Arabidopsis thaliana At1g12930 – ARM repeat superfamily protein

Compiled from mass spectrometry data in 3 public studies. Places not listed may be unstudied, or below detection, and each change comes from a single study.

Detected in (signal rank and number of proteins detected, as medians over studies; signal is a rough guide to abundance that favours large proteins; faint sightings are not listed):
seed — rank 4800 of 7800 (1 study)

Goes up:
carbon starvation vs control with carbon, in atg5 knockout [Arabidopsis thaliana plants]: 2-fold (n=4)
carbon starvation vs control with carbon, in atg8 nine-gene mutant [Arabidopsis thaliana plants]: 1.5-fold (n=4)

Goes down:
10 mM KNO3 vs 1 mM KNO3, in anac mutant [roots of 11-day-old Arabidopsis thaliana seedlings]: 450-fold (n=3)
carbon starvation vs control with carbon [Arabidopsis thaliana Col-0 plants]: 1.9-fold (n=4)